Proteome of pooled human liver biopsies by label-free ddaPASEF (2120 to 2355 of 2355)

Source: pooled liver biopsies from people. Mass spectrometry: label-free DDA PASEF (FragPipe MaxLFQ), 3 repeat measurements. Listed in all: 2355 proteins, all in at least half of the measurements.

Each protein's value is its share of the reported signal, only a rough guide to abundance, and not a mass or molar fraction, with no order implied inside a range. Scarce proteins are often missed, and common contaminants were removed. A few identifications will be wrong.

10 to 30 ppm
* AARS2 – Alanine--tRNA ligase, mitochondrial
* AARSD1 – Alanyl-tRNA editing protein Aarsd1
* ABCB4 – Phosphatidylcholine translocator ABCB4
* ABCB6 – ATP-binding cassette sub-family B member 6
* ABCC2 – ATP-binding cassette sub-family C member 2
* ACIN1 – Apoptotic chromatin condensation inducer in the nucleus
* ACTR10 – Actin-related protein 10
* ADPGK – ADP-dependent glucokinase
* AGO1 – Protein argonaute-1
* AP3M1 – AP-3 complex subunit mu-1
* ARFGEF2 – Brefeldin A-inhibited guanine nucleotide-exchange protein 2
* ARFIP1 – Arfaptin-1
* ARHGAP35 – Rho GTPase-activating protein 35
* ASPSCR1 – Tether containing UBX domain for GLUT4
* ATAD3A – ATPase family AAA domain-containing protein 3A
* ATP5PB – ATP synthase peripheral stalk subunit b, mitochondrial
* ATP6V0A1 – V-type proton ATPase 116 kDa subunit a 1
* ATXN2 – Ataxin-2
* B2M – Beta-2-microglobulin
* BPI – Bactericidal permeability-increasing protein
* BPIFB1 – BPI fold-containing family B member 1
* BZW1 – eIF5-mimic protein 2
* CAD – Multifunctional protein CAD
* CASP1 – Caspase-1
* CCAR1 – Cell division cycle and apoptosis regulator protein 1
* CCDC25 – Coiled-coil domain-containing protein 25
* CDC42BPB – Serine/threonine-protein kinase MRCK beta
* CENPV – Centromere protein V
* CERT1 – Ceramide transfer protein
* CHCHD2P9 – Putative coiled-coil-helix-coiled-coil-helix domain-containing protein CHCHD2P9, mitochondrial
* CHORDC1 – Cysteine and histidine-rich domain-containing protein 1
* CLIP1 – CAP-Gly domain-containing linker protein 1
* COBL – Protein cordon-bleu
* COL4A1 – Collagen alpha-1(IV) chain
* CTPS2 – CTP synthase 2
* CYBB – NADPH oxidase 2
* DCPS – m7GpppX diphosphatase
* DCTN4 – Dynactin subunit 4
* DFFA – DNA fragmentation factor subunit alpha
* DIP2B – Disco-interacting protein 2 homolog B
* DKC1 – H/ACA ribonucleoprotein complex subunit DKC1
* DNASE2 – Deoxyribonuclease-2-alpha
* DYNLL2 – Dynein light chain 2, cytoplasmic
* DYNLT1 – Dynein light chain Tctex-type 1
* EEF1A2 – Elongation factor 1-alpha 2
* EFR3A – Protein EFR3 homolog A
* EMC1 – ER membrane protein complex subunit 1
* ENAH – Protein enabled homolog
* ENPP1 – Ectonucleotide pyrophosphatase/phosphodiesterase family member 1
* EPPK1 – Epiplakin
* EXOC2 – Exocyst complex component 2
* EXOC4 – Exocyst complex component 4
* EXOC8 – Exocyst complex component 8
* FBXO6 – F-box only protein 6
* FCN3 – Ficolin-3
* FGD4 – FYVE, RhoGEF and PH domain-containing protein 4
* FLAD1 – FAD synthase
* FUCA2 – Plasma alpha-L-fucosidase
* GBF1 – Golgi-specific brefeldin A-resistance guanine nucleotide exchange factor 1
* GIGYF2 – GRB10-interacting GYF protein 2
* GIPC2 – PDZ domain-containing protein GIPC2
* GLYR1 – Cytokine-like nuclear factor N-PAC
* GMPS – GMP synthase [glutamine-hydrolyzing]
* GNAQ – Guanine nucleotide-binding protein G(q) subunit alpha
* GNPDA1 – Glucosamine-6-phosphate deaminase 1
* GOLGB1 – Golgin subfamily B member 1
* GRPEL1 – GrpE protein homolog 1, mitochondrial
* H1-1 – Histone H1.1
* H3C15 – Histone H3.2
* HACD2 – Very-long-chain (3R)-3-hydroxyacyl-CoA dehydratase 2
* HCFC1 – Host cell factor 1
* HGS – Hepatocyte growth factor-regulated tyrosine kinase substrate
* HPN – Serine protease hepsin
* HYI – Putative hydroxypyruvate isomerase
* IDH3B – Isocitrate dehydrogenase [NAD] subunit beta, mitochondrial
* IDH3G – Isocitrate dehydrogenase [NAD] subunit gamma, mitochondrial
* IQSEC1 – IQ motif and SEC7 domain-containing protein 1
* ITGA1 – Integrin alpha-1
* ITGB2 – Integrin beta-2
* ITSN1 – Intersectin-1
* KANK2 – KN motif and ankyrin repeat domain-containing protein 2
* KYAT3 – Kynurenine--oxoglutarate transaminase 3
* LAMB2 – Laminin subunit beta-2
* LAMC1 – Laminin subunit gamma-1
* LANCL2 – LanC-like protein 2
* LBP – Lipopolysaccharide-binding protein
* LONP2 – Lon protease homolog 2, peroxisomal
* MAN2C1 – Alpha-mannosidase 2C1
* MAP7 – Ensconsin
* MIEN1 – Migration and invasion enhancer 1
* MPO – Myeloperoxidase
* MPP1 – 55 kDa erythrocyte membrane protein
* MRPL45 – Large ribosomal subunit protein mL45
* MTOR – Serine/threonine-protein kinase mTOR
* MYBBP1A – Myb-binding protein 1A
* MYOM3 – Myomesin-3
* NAAA – N-acylethanolamine-hydrolyzing acid amidase
* NAGLU – Alpha-N-acetylglucosaminidase
* NAT10 – RNA cytidine acetyltransferase
* NCEH1 – Neutral cholesterol ester hydrolase 1
* NCKAP1 – Nck-associated protein 1
* NOP2 – 28S rRNA (cytosine(4447)-C(5))-methyltransferase
* NR3C1 – Glucocorticoid receptor
* NSUN2 – RNA cytosine C(5)-methyltransferase NSUN2
* NUCB1 – Nucleobindin-1
* NUP153 – Nuclear pore complex protein Nup153
* NUP155 – Nuclear pore complex protein Nup155
* NUP205 – Nuclear pore complex protein Nup205
* NUP214 – Nuclear pore complex protein Nup214
* OCLN – Occludin
* OGA – Protein O-GlcNAcase
* OSBPL9 – Oxysterol-binding protein-related protein 9
* PARP14 – Protein mono-ADP-ribosyltransferase PARP14
* PARS2 – Probable proline--tRNA ligase, mitochondrial
* PCYT1A – Choline-phosphate cytidylyltransferase A
* PDLIM3 – PDZ and LIM domain protein 3
* PEMT – Phosphatidylethanolamine N-methyltransferase
* PIK3R1 – Phosphatidylinositol 3-kinase regulatory subunit alpha
* PIN4 – Peptidyl-prolyl cis-trans isomerase NIMA-interacting 4
* PLEK – Pleckstrin
* PLEKHA7 – Pleckstrin homology domain-containing family A member 7
* PLOD1 – Procollagen-lysine,2-oxoglutarate 5-dioxygenase 1
* POLR2B – DNA-directed RNA polymerase II subunit RPB2
* PPM1B – Protein phosphatase 1B
* PPP1R12A – Protein phosphatase 1 regulatory subunit 12A
* PPP1R7 – Protein phosphatase 1 regulatory subunit 7
* PRCP – Lysosomal Pro-X carboxypeptidase
* PREB – Guanine nucleotide-exchange factor SEC12
* PRPF31 – U4/U6 small nuclear ribonucleoprotein Prp31
* PSMD6 – 26S proteasome non-ATPase regulatory subunit 6
* PTMS – Parathymosin
* PTPRF – Receptor-type tyrosine-protein phosphatase F
* PURB – Transcriptional regulator protein Pur-beta
* RAB35 – Ras-related protein Rab-35
* RAB3GAP2 – Rab3 GTPase-activating protein non-catalytic subunit
* RAB5B – Ras-related protein Rab-5B
* RAE1 – mRNA export factor RAE1
* RANBP2 – E3 SUMO-protein ligase RanBP2
* RANBP3 – Ran-binding protein 3
* RBBP7 – Histone-binding protein RBBP7
* RBM8A – RNA-binding protein 8A
* RBX1 – E3 ubiquitin-protein ligase RBX1
* RDH13 – Retinol dehydrogenase 13
* RDH14 – Retinol dehydrogenase 14
* RIGI – Antiviral innate immune response receptor RIG-I
* RTCA – RNA 3'-terminal phosphate cyclase
* S100A6 – Protein S100-A6
* SAP18 – Histone deacetylase complex subunit SAP18
* SCARB1 – Scavenger receptor class B member 1
* SCFD1 – Sec1 family domain-containing protein 1
* SEC16B – Protein transport protein Sec16B
* SEC23B – Protein transport protein Sec23B
* SERPINA4 – Kallistatin
* SERPINA5 – Plasma serine protease inhibitor
* SLC22A9 – Organic anion transporter 7
* SLC26A1 – Sulfate anion transporter 1
* SLC35E1 – Solute carrier family 35 member E1
* SLC38A10 – Solute carrier family 38 member 10
* SLK – STE20-like serine/threonine-protein kinase
* SNRNP40 – U5 small nuclear ribonucleoprotein 40 kDa protein
* SOD3 – Extracellular superoxide dismutase [Cu-Zn]
* SRCIN1 – SRC kinase signaling inhibitor 1
* SRRM2 – Serine/arginine repetitive matrix protein 2
* SRRT – Serrate RNA effector molecule homolog
* STAT6 – Signal transducer and activator of transcription 6
* SYNPO2 – Synaptopodin-2
* SYPL1 – Synaptophysin-like protein 1
* TBC1D9B – TBC1 domain family member 9B
* TFRC – Transferrin receptor protein 1
* TIMM21 – Mitochondrial import inner membrane translocase subunit Tim21
* TJP3 – Tight junction protein ZO-3
* TMLHE – Trimethyllysine dioxygenase, mitochondrial
* TNS2 – Tensin-2
* TP53I3 – Quinone oxidoreductase PIG3
* TPD52 – Tumor protein D52
* TPM4 – Tropomyosin alpha-4 chain
* TSPO – Translocator protein
* UBR4 – E3 ubiquitin-protein ligase UBR4
* USP10 – Ubiquitin carboxyl-terminal hydrolase 10
* VAC14 – Protein VAC14 homolog
* VNN1 – Pantetheinase
* VTA1 – Vacuolar protein sorting-associated protein VTA1 homolog
* WASHC4 – WASH complex subunit 4
* WASHC5 – WASH complex subunit 5
* WDR44 – WD repeat-containing protein 44
* WDR91 – WD repeat-containing protein 91
* WNK1 – Serine/threonine-protein kinase WNK1
* YARS2 – Tyrosine--tRNA ligase, mitochondrial

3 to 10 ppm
* ABCB8 – Mitochondrial potassium channel ATP-binding subunit
* AGA – N(4)-(beta-N-acetylglucosaminyl)-L-asparaginase
* AKAP8 – A-kinase anchor protein 8
* ALCAM – CD166 antigen
* ARFGEF1 – Brefeldin A-inhibited guanine nucleotide-exchange protein 1
* ARHGEF12 – Rho guanine nucleotide exchange factor 12
* BCS1L – Mitochondrial chaperone BCS1
* C2orf72 – Uncharacterized protein C2orf72
* CCDC22 – Coiled-coil domain-containing protein 22
* CDA – Cytidine deaminase
* CDKN2AIP – CDKN2A-interacting protein
* CSNK1A1 – Casein kinase I isoform alpha
* DAB2 – Disabled homolog 2
* DPYSL3 – Dihydropyrimidinase-related protein 3
* ELP1 – Elongator complex protein 1
* GEMIN5 – Gem-associated protein 5
* GLRX3 – Glutaredoxin-3
* GLS – Glutaminase kidney isoform, mitochondrial
* GNPAT – Dihydroxyacetone phosphate acyltransferase
* GRSF1 – G-rich sequence factor 1
* GSK3B – Glycogen synthase kinase-3 beta
* HAX1 – HCLS1-associated protein X-1
* KCTD21 – BTB/POZ domain-containing protein KCTD21
* NOMO1 – BOS complex subunit NOMO1
* PBXIP1 – Pre-B-cell leukemia transcription factor-interacting protein 1
* PELO – Protein pelota homolog
* PLEKHA6 – Pleckstrin homology domain-containing family A member 6
* POLR2A – DNA-directed RNA polymerase II subunit RPB1
* PPM1F – Protein phosphatase 1F
* PRKRA – Interferon-inducible double-stranded RNA-dependent protein kinase activator A
* QNG1 – Queuosine 5'-phosphate N-glycosylase/hydrolase
* RAB9A – Ras-related protein Rab-9A
* RBM4 – RNA-binding protein 4
* RHOT2 – Mitochondrial Rho GTPase 2
* RNF213 – E3 ubiquitin-protein ligase RNF213
* ROCK1 – Rho-associated protein kinase 1
* SCAF4 – SR-related and CTD-associated factor 4
* SHC1 – SHC-transforming protein 1
* SMU1 – WD40 repeat-containing protein SMU1
* SNX27 – Sorting nexin-27
* SRSF4 – Serine/arginine-rich splicing factor 4
* STXBP3 – Syntaxin-binding protein 3
* SUPT5H – Transcription elongation factor SPT5
* TLN2 – Talin-2
* TMX4 – Thioredoxin-related transmembrane protein 4
* TNNC1 – Troponin C, slow skeletal and cardiac muscles
* USP15 – Ubiquitin carboxyl-terminal hydrolase 15
* XPO7 – Exportin-7